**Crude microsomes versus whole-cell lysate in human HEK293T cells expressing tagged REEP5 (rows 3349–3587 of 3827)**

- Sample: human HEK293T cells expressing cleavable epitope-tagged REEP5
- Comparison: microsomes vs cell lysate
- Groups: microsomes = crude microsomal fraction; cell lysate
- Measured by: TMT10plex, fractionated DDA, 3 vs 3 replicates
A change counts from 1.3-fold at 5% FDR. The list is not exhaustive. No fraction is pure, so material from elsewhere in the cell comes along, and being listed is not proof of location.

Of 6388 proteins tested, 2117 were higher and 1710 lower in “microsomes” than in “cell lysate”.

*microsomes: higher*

| symbol | description | fold change | same direction in |
| --- | --- | --- | --- |
| SUSD5 | Sushi domain-containing protein 5 | 1.6× | 3/3 |
| KLHL12 | Kelch-like protein 12 | 1.6× | 3/3 |
| ALG8 | Dolichyl pyrophosphate Glc1Man9GlcNAc2 alpha-1,3-glucosyltransferase | 1.6× | 3/3 |
| TENT4A | Terminal nucleotidyltransferase 4A | 1.6× | 3/3 |
| TRAM2 | Translocating chain-associated membrane protein 2 | 1.6× | 3/3 |
| TMEFF1 | Tomoregulin-1 | 1.6× | 3/3 |
| NUMB | Protein numb homolog | 1.6× | 3/3 |
| ADAMTS1 | A disintegrin and metalloproteinase with thrombospondin motifs 1 | 1.6× | 3/3 |
| PRAME | Melanoma antigen preferentially expressed in tumors | 1.6× | 3/3 |
| B4GALNT3 | Beta-1,4-N-acetylgalactosaminyltransferase 3 | 1.6× | 3/3 |
| ZNF888 | Zinc finger protein 888 | 1.6× | 3/3 |
| TTYH3 | Protein tweety homolog 3 | 1.6× | 3/3 |
| TOPORS | E3 ubiquitin-protein ligase Topors | 1.6× | 3/3 |
| NEMP2 | Nuclear envelope integral membrane protein 2 | 1.6× | 3/3 |
| GPATCH11 | G patch domain-containing protein 11 | 1.6× | 3/3 |
| ARL1 | ADP-ribosylation factor-like protein 1 | 1.6× | 3/3 |
| GLB1 | Beta-galactosidase | 1.6× | 3/3 |
| EMC9 | ER membrane protein complex subunit 9 | 1.6× | 3/3 |
| INTS8 | Integrator complex subunit 8 | 1.6× | 3/3 |
| CEPT1 | Choline/ethanolaminephosphotransferase 1 | 1.6× | 3/3 |
| CTSA | Lysosomal protective protein | 1.6× | 3/3 |
| FREM2 | FRAS1-related extracellular matrix protein 2 | 1.6× | 3/3 |
| SAR1B | Small COPII coat GTPase SAR1B | 1.6× | 3/3 |
| MFGE8 | Lactadherin | 1.6× | 3/3 |
| SAR1A | Small COPII coat GTPase SAR1A | 1.6× | 3/3 |
| TECPR1 | Tectonin beta-propeller repeat-containing protein 1 | 1.6× | 3/3 |
| PRDX4 | Peroxiredoxin-4 | 1.6× | 3/3 |
| ADARB1 | Double-stranded RNA-specific editase 1 | 1.6× | 3/3 |
| PPIG | Peptidyl-prolyl cis-trans isomerase G | 1.6× | 3/3 |
| ZFR | Zinc finger RNA-binding protein | 1.6× | 3/3 |
| LRP4 | Low-density lipoprotein receptor-related protein 4 | 1.6× | 3/3 |
| MGST1 | Microsomal glutathione S-transferase 1 | 1.6× | 3/3 |
| PXDN | Peroxidasin homolog | 1.6× | 3/3 |
| LIMCH1 | LIM and calponin homology domains-containing protein 1 | 1.6× | 3/3 |
| ASXL1 | Polycomb group protein ASXL1 | 1.6× | 3/3 |
| TRO | Trophinin | 1.6× | 3/3 |
| PHKB | Phosphorylase b kinase regulatory subunit beta | 1.6× | 3/3 |
| TRIM27 | Zinc finger protein RFP | 1.6× | 3/3 |
| PSMB3 | Proteasome subunit beta type-3 | 1.6× | 3/3 |
| HNRNPA3 | Heterogeneous nuclear ribonucleoprotein A3 | 1.6× | 3/3 |
| SF3B1 | Splicing factor 3B subunit 1 | 1.6× | 3/3 |
| RBMX2 | RNA-binding motif protein, X-linked 2 | 1.6× | 3/3 |
| FLOT2 | Flotillin-2 | 1.6× | 3/3 |
| POLR2M | DNA-directed RNA polymerase II subunit GRINL1A | 1.6× | 3/3 |
| ERH | Enhancer of rudimentary homolog | 1.6× | 3/3 |
| RHOA | Transforming protein RhoA | 1.6× | 3/3 |
| EVC | EvC complex member EVC | 1.6× | 3/3 |
| YTHDC1 | YTH domain-containing protein 1 | 1.6× | 3/3 |
| ADGRL3 | Adhesion G protein-coupled receptor L3 | 1.6× | 3/3 |
| ELL | RNA polymerase II elongation factor ELL | 1.6× | 3/3 |
| NAGLU | Alpha-N-acetylglucosaminidase | 1.6× | 3/3 |
| PRPF6 | Pre-mRNA-processing factor 6 | 1.6× | 3/3 |
| CCT5 | T-complex protein 1 subunit epsilon | 1.6× | 3/3 |
| ARL8B | ADP-ribosylation factor-like protein 8B | 1.6× | 3/3 |
| ATP6V1D | V-type proton ATPase subunit D | 1.6× | 3/3 |
| RHBDD1 | Rhomboid-related protein 4 | 1.6× | 3/3 |
| HSPG2 | Basement membrane-specific heparan sulfate proteoglycan core protein | 1.6× | 3/3 |
| FLOT1 | Flotillin-1 | 1.6× | 3/3 |
| SCCPDH | Saccharopine dehydrogenase-like oxidoreductase | 1.6× | 3/3 |
| TMEM63A | Mechanosensitive cation channel TMEM63A | 1.6× | 3/3 |
| BMS1 | Ribosome biogenesis protein BMS1 homolog | 1.6× | 3/3 |
| LRCH4 | Leucine-rich repeat and calponin homology domain-containing protein 4 | 1.6× | 3/3 |
| CDS2 | Phosphatidate cytidylyltransferase 2 | 1.6× | 3/3 |
| DOCK6 | Dedicator of cytokinesis protein 6 | 1.6× | 3/3 |
| STIM2 | Stromal interaction molecule 2 | 1.6× | 3/3 |
| DEPDC1 | DEP domain-containing protein 1A | 1.6× | 3/3 |
| ZNF468 | Zinc finger protein 468 | 1.6× | 3/3 |
| STRN | Striatin | 1.6× | 3/3 |
| PRKRIP1 | PRKR-interacting protein 1 | 1.6× | 3/3 |
| KCTD5 | BTB/POZ domain-containing protein KCTD5 | 1.6× | 3/3 |
| SNAP23 | Synaptosomal-associated protein 23 | 1.6× | 3/3 |
| RBM19 | Probable RNA-binding protein 19 | 1.6× | 3/3 |
| UGCG | Ceramide glucosyltransferase | 1.6× | 3/3 |
| SIRPA | Tyrosine-protein phosphatase non-receptor type substrate 1 | 1.6× | 3/3 |
| CXADR | Coxsackievirus and adenovirus receptor | 1.6× | 3/3 |
| PUM1 | Pumilio homolog 1 | 1.6× | 3/3 |
| RRP7A | Ribosomal RNA-processing protein 7 homolog A | 1.6× | 3/3 |
| PLTP | Phospholipid transfer protein | 1.6× | 3/3 |
| PSMA4 | Proteasome subunit alpha type-4 | 1.6× | 3/3 |
| POMGNT1 | Protein O-linked-mannose beta-1,2-N-acetylglucosaminyltransferase 1 | 1.6× | 3/3 |
| SIL1 | Nucleotide exchange factor SIL1 | 1.6× | 3/3 |
| TMEM68 | DGAT1/2-independent enzyme synthesizing storage lipids | 1.6× | 3/3 |
| XRN2 | 5'-3' exoribonuclease 2 | 1.6× | 3/3 |
| RASSF1 | Ras association domain-containing protein 1 | 1.6× | 3/3 |
| ACP2 | Lysosomal acid phosphatase | 1.6× | 3/3 |
| CCDC8 | Coiled-coil domain-containing protein 8 | 1.6× | 3/3 |
| TMTC4 | Protein O-mannosyl-transferase TMTC4 | 1.6× | 3/3 |
| CC2D1B | Coiled-coil and C2 domain-containing protein 1B | 1.6× | 3/3 |
| TOM1 | Target of Myb1 membrane trafficking protein | 1.6× | 3/3 |
| DUSP11 | RNA/RNP complex-1-interacting phosphatase | 1.6× | 3/3 |
| NCBP1 | Nuclear cap-binding protein subunit 1 | 1.6× | 3/3 |
| SNRNP200 | U5 small nuclear ribonucleoprotein 200 kDa helicase | 1.6× | 3/3 |
| ACVR2B | Activin receptor type-2B | 1.6× | 3/3 |
| UCHL5 | Ubiquitin carboxyl-terminal hydrolase isozyme L5 | 1.6× | 3/3 |
| DARS1 | Aspartate--tRNA ligase, cytoplasmic | 1.6× | 3/3 |
| SCARB1 | Scavenger receptor class B member 1 | 1.6× | 3/3 |
| NCLN | BOS complex subunit NCLN | 1.5× | 3/3 |
| RPP30 | Ribonuclease P protein subunit p30 | 1.5× | 3/3 |
| PSMD8 | 26S proteasome non-ATPase regulatory subunit 8 | 1.5× | 3/3 |
| CEP95 | Centrosomal protein of 95 kDa | 1.5× | 3/3 |
| KNL1 | Outer kinetochore KNL1 complex subunit KNL1 | 1.5× | 3/3 |
| DCAKD | Dephospho-CoA kinase domain-containing protein | 1.5× | 3/3 |
| EMC6 | ER membrane protein complex subunit 6 | 1.5× | 3/3 |
| NFKBIB | NF-kappa-B inhibitor beta | 1.5× | 3/3 |
| ASH1L | Histone-lysine N-methyltransferase ASH1L | 1.5× | 3/3 |
| KMT2A | Histone-lysine N-methyltransferase 2A | 1.5× | 3/3 |
| AIMP1 | Aminoacyl tRNA synthase complex-interacting multifunctional protein 1 | 1.5× | 3/3 |
| IQCB1 | IQ calmodulin-binding motif-containing protein 1 | 1.5× | 3/3 |
| SF3B3 | Splicing factor 3B subunit 3 | 1.5× | 3/3 |
| RET | Proto-oncogene tyrosine-protein kinase receptor Ret | 1.5× | 3/3 |
| FBXO28 | F-box only protein 28 | 1.5× | 3/3 |
| EEF1E1 | Eukaryotic translation elongation factor 1 epsilon-1 | 1.5× | 3/3 |
| TMPO | Lamina-associated polypeptide 2, isoform alpha | 1.5× | 3/3 |
| HERC1 | Probable E3 ubiquitin-protein ligase HERC1 | 1.5× | 3/3 |
| POMT2 | Protein O-mannosyl-transferase 2 | 1.5× | 3/3 |
| STX10 | Syntaxin-10 | 1.5× | 3/3 |
| CLEC16A | Protein CLEC16A | 1.5× | 3/3 |
| PARP2 | Poly [ADP-ribose] polymerase 2 | 1.5× | 3/3 |
| NECTIN3 | Nectin-3 | 1.5× | 3/3 |
| OSBPL1A | Oxysterol-binding protein-related protein 1 | 1.5× | 3/3 |
| LIPA | Lysosomal acid lipase/cholesteryl ester hydrolase | 1.5× | 3/3 |
| ENOPH1 | Enolase-phosphatase E1 | 1.5× | 3/3 |
| GLA | Alpha-galactosidase A | 1.5× | 3/3 |
| CCT7 | T-complex protein 1 subunit eta | 1.5× | 3/3 |
| MFF | Mitochondrial fission factor | 1.5× | 3/3 |
| NEU1 | Sialidase-1 | 1.5× | 3/3 |
| GRAMD1B | Protein Aster-B | 1.5× | 3/3 |
| PTPRF | Receptor-type tyrosine-protein phosphatase F | 1.5× | 3/3 |
| SNW1 | SNW domain-containing protein 1 | 1.5× | 3/3 |
| STXBP1 | Syntaxin-binding protein 1 | 1.5× | 3/3 |
| CROT | Peroxisomal carnitine O-octanoyltransferase | 1.5× | 3/3 |
| TAOK2 | Serine/threonine-protein kinase TAO2 | 1.5× | 3/3 |
| ADAMTS17 | A disintegrin and metalloproteinase with thrombospondin motifs 17 | 1.5× | 3/3 |
| URB1 | Nucleolar pre-ribosomal-associated protein 1 | 1.5× | 3/3 |
| REEP2 | Receptor expression-enhancing protein 2 | 1.5× | 3/3 |
| SLC41A3 | Solute carrier family 41 member 3 | 1.5× | 3/3 |
| PSMB6 | Proteasome subunit beta type-6 | 1.5× | 3/3 |
| KARS1 | Lysine--tRNA ligase | 1.5× | 3/3 |
| EIF4A3 | Eukaryotic initiation factor 4A-III | 1.5× | 3/3 |
| CCDC136 | Coiled-coil domain-containing protein 136 | 1.5× | 3/3 |
| DDX23 | Probable ATP-dependent RNA helicase DDX23 | 1.5× | 3/3 |
| VANGL2 | Vang-like protein 2 | 1.5× | 3/3 |
| TDRD3 | Tudor domain-containing protein 3 | 1.5× | 3/3 |
| BAG3 | BAG family molecular chaperone regulator 3 | 1.5× | 3/3 |
| PMM1 | Phosphomannomutase 1 | 1.5× | 3/3 |
| PSMC2 | 26S proteasome regulatory subunit 7 | 1.5× | 3/3 |
| RTN4RL2 | Reticulon-4 receptor-like 2 | 1.5× | 3/3 |
| AP2M1 | AP-2 complex subunit mu | 1.5× | 3/3 |
| KAT6A | Histone acetyltransferase KAT6A | 1.5× | 3/3 |
| FKBP8 | Peptidyl-prolyl cis-trans isomerase FKBP8 | 1.5× | 3/3 |
| STK11IP | Serine/threonine-protein kinase 11-interacting protein | 1.5× | 3/3 |
| DCHS1 | Protocadherin-16 | 1.5× | 3/3 |
| POR | NADPH--cytochrome P450 reductase | 1.5× | 3/3 |
| COL6A1 | Collagen alpha-1(VI) chain | 1.5× | 3/3 |
| TXNDC12 | Thioredoxin domain-containing protein 12 | 1.5× | 3/3 |
| IGSF3 | Immunoglobulin superfamily member 3 | 1.5× | 3/3 |
| SLC5A6 | Sodium-dependent multivitamin transporter | 1.5× | 3/3 |
| CAMK2B | Calcium/calmodulin-dependent protein kinase type II subunit beta | 1.5× | 3/3 |
| SPATS2L | SPATS2-like protein | 1.5× | 3/3 |
| SF3B6 | Splicing factor 3B subunit 6 | 1.5× | 3/3 |
| SEC11C | Signal peptidase complex catalytic subunit SEC11C | 1.5× | 3/3 |
| ANKRD46 | Ankyrin repeat domain-containing protein 46 | 1.5× | 3/3 |
| ATP6V1E1 | V-type proton ATPase subunit E 1 | 1.5× | 3/3 |
| RIOX2 | Ribosomal oxygenase 2 | 1.5× | 3/3 |
| ILDR2 | Immunoglobulin-like domain-containing receptor 2 | 1.5× | 3/3 |
| TCP1 | T-complex protein 1 subunit alpha | 1.5× | 3/3 |
| TUBGCP3 | Gamma-tubulin complex component 3 | 1.5× | 3/3 |
| DDX10 | Probable ATP-dependent RNA helicase DDX10 | 1.5× | 3/3 |
| NCAM1 | Neural cell adhesion molecule 1 | 1.5× | 3/3 |
| CBX5 | Chromobox protein homolog 5 | 1.5× | 3/3 |
| PLCH1 | 1-phosphatidylinositol 4,5-bisphosphate phosphodiesterase eta-1 | 1.5× | 3/3 |
| BAG1 | BAG family molecular chaperone regulator 1 | 1.5× | 3/3 |
| PSMD2 | 26S proteasome non-ATPase regulatory subunit 2 | 1.5× | 3/3 |
| NAT14 | Probable N-acetyltransferase 14 | 1.5× | 3/3 |
| SPG11 | Spatacsin | 1.5× | 3/3 |
| COLGALT2 | Procollagen galactosyltransferase 2 | 1.5× | 3/3 |
| AAK1 | AP2-associated protein kinase 1 | 1.5× | 3/3 |
| PSMA5 | Proteasome subunit alpha type-5 | 1.5× | 3/3 |
| PPRC1 | Peroxisome proliferator-activated receptor gamma coactivator-related protein 1 | 1.5× | 3/3 |
| PIAS1 | E3 SUMO-protein ligase PIAS1 | 1.5× | 3/3 |
| ZNF346 | Zinc finger protein 346 | 1.5× | 3/3 |
| GARRE1 | Granule associated Rac and RHOG effector protein 1 | 1.5× | 3/3 |
| ZNF234 | Zinc finger protein 234 | 1.5× | 3/3 |
| PELI1 | E3 ubiquitin-protein ligase pellino homolog 1 | 1.5× | 3/3 |
| THOC7 | THO complex subunit 7 | 1.5× | 3/3 |
| LGMN | Legumain | 1.5× | 3/3 |
| DOCK8 | Dedicator of cytokinesis protein 8 | 1.5× | 3/3 |
| RBM22 | Pre-mRNA-splicing factor RBM22 | 1.5× | 3/3 |
| AFG2A | ATPase family gene 2 protein homolog A | 1.5× | 3/3 |
| SEC23A | Protein transport protein Sec23A | 1.5× | 3/3 |
| IARS1 | Isoleucine--tRNA ligase, cytoplasmic | 1.5× | 3/3 |
| CCT6B | T-complex protein 1 subunit zeta-2 | 1.5× | 3/3 |
| CHMP4B | Charged multivesicular body protein 4b | 1.5× | 3/3 |
| AGO2 | Protein argonaute-2 | 1.5× | 3/3 |
| GON4L | GON-4-like protein | 1.5× | 3/3 |
| UXT | Protein UXT | 1.5× | 3/3 |
| BAZ1B | Tyrosine-protein kinase BAZ1B | 1.5× | 3/3 |
| FAM204A | Protein FAM204A | 1.5× | 3/3 |
| PSMD4 | 26S proteasome non-ATPase regulatory subunit 4 | 1.5× | 3/3 |
| MINDY2 | Ubiquitin carboxyl-terminal hydrolase MINDY-2 | 1.5× | 3/3 |
| INTS1 | Integrator complex subunit 1 | 1.5× | 3/3 |
| SNX14 | Sorting nexin-14 | 1.5× | 3/3 |
| ZNF112 | Zinc finger protein 112 | 1.5× | 3/3 |

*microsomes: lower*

| gene | description | fold change | same direction in |
| --- | --- | --- | --- |
| TOPBP1 | DNA topoisomerase 2-binding protein 1 | 1.3× | 3/3 |
| TNKS1BP1 | 182 kDa tankyrase-1-binding protein | 1.3× | 3/3 |
| PREP | Prolyl endopeptidase | 1.3× | 3/3 |
| PDE5A | cGMP-specific 3',5'-cyclic phosphodiesterase | 1.3× | 3/3 |
| CSK | Tyrosine-protein kinase CSK | 1.3× | 3/3 |
| RFC3 | Replication factor C subunit 3 | 1.3× | 3/3 |
| ILKAP | Integrin-linked kinase-associated serine/threonine phosphatase 2C | 1.3× | 3/3 |
| UPF2 | Regulator of nonsense transcripts 2 | 1.3× | 3/3 |
| SGSM3 | Small G protein signaling modulator 3 | 1.3× | 3/3 |
| TMEM65 | Transmembrane protein 65 | 1.3× | 3/3 |
| UBA3 | NEDD8-activating enzyme E1 catalytic subunit | 1.3× | 3/3 |
| HAUS6 | HAUS augmin-like complex subunit 6 | 1.3× | 3/3 |
| HGH1 | Protein HGH1 homolog | 1.3× | 3/3 |
| DTD1 | D-aminoacyl-tRNA deacylase 1 | 1.3× | 3/3 |
| PASK | PAS domain-containing serine/threonine-protein kinase | 1.3× | 3/3 |
| MPST | 3-mercaptopyruvate sulfurtransferase | 1.3× | 3/3 |
| PGK1 | Phosphoglycerate kinase 1 | 1.3× | 3/3 |
| NUDT21 | Cleavage and polyadenylation specificity factor subunit 5 | 1.3× | 3/3 |
| POLD3 | DNA polymerase delta subunit 3 | 1.3× | 3/3 |
| HDAC4 | Histone deacetylase 4 | 1.3× | 3/3 |
| TNPO3 | Transportin-3 | 1.3× | 3/3 |
| POLD2 | DNA polymerase delta subunit 2 | 1.3× | 3/3 |
| USP14 | Ubiquitin carboxyl-terminal hydrolase 14 | 1.3× | 3/3 |
| PPP2R5D | Serine/threonine-protein phosphatase 2A 56 kDa regulatory subunit delta isoform | 1.3× | 3/3 |
| TBL1X | F-box-like/WD repeat-containing protein TBL1X | 1.3× | 3/3 |
| SOX5 | Transcription factor SOX-5 | 1.3× | 3/3 |
| MED10 | Mediator of RNA polymerase II transcription subunit 10 | 1.3× | 3/3 |
| HMMR | Hyaluronan mediated motility receptor | 1.3× | 3/3 |
| MYH10 | Myosin-10 | 1.3× | 3/3 |
| KANSL3 | KAT8 regulatory NSL complex subunit 3 | 1.3× | 3/3 |
| HYPK | Huntingtin-interacting protein K | 1.3× | 3/3 |
| RAN | GTP-binding nuclear protein Ran | 1.3× | 3/3 |
| NCOR2 | Nuclear receptor corepressor 2 | 1.3× | 3/3 |
| VPS16 | Vacuolar protein sorting-associated protein 16 homolog | 1.3× | 3/3 |
| MAP7D3 | MAP7 domain-containing protein 3 | 1.3× | 3/3 |
| GMPPB | Mannose-1-phosphate guanylyltransferase catalytic subunit beta | 1.3× | 3/3 |